== gsk3b – Glycogen synthase kinase-3 beta in Danio rerio ==

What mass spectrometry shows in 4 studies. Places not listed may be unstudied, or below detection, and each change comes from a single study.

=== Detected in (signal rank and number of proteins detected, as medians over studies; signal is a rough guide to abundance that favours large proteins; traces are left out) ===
- embryo; no. 1700 of 7700 (1 study)
- larva; no. 2600 of 6000 (1 study)
- ventricle; no. 2800 of 5000 (1 study)
- atrium; no. 3200 of 5300 (1 study)
- larval trunk; no. 3500 of 5700 (1 study)